HNRNPA1 (Heteroous nuclear ribonucleoprotein A1), Equus caballus

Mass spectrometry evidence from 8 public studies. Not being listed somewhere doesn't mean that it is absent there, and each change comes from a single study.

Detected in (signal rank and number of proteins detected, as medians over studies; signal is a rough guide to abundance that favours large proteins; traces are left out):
endometrium: rank 61 of 2000 (1 study)
myofibroblasts: rank 95 of 3200 (1 study)
yolk sac fluid: rank 58 of 660 (1 study)
right atrium: rank 610 of 3900 (2 studies, 560 to 660)
right ventricle: rank 660 of 4600 (1 study)
left ventricle: rank 730 of 3600 (2 studies, 680 to 790)
left atrium: rank 690 of 3100 (3 studies, 630 to 720)
synovial fluid: rank 400 of 670 (1 study)

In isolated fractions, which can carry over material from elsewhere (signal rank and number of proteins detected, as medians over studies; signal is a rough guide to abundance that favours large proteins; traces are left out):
superficial digital flexor tendon, interfascicular matrix: rank 110 of 370 (1 study)
co-culture, culture medium: rank 150 of 600 (1 study)
myofibroblasts, culture medium: rank 160 of 610 (1 study)